**YnbE-like lipoprotein (ZMO0665), Zymomonas mobilis [Q5NPS1]**

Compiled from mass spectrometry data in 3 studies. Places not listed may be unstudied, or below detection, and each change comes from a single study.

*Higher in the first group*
* anaerobic minimal-medium cultures of Zymomonas mobilis ZM4 grown on glucose; ammonium-limited shift to N2 fixation (2 h) vs ammonium-replete control at 2 h: 2.5× (n=2)

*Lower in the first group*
* Zymomonas mobilis ZM4 cultures in minimal glucose medium; oxygen exposure for 15 min vs anaerobic time zero: 1.7× (n=3)
* Zymomonas mobilis ZM4 cultures in minimal glucose medium; oxygen exposure for 120 min vs anaerobic time zero: 1.6× (n=3)
* xylose-utilizing Zymomonas mobilis 2032 cells fermenting synthetic hydrolysate; lignocellulose-derived inhibitors vs none, late-xylose phase: 2.5× (n=3)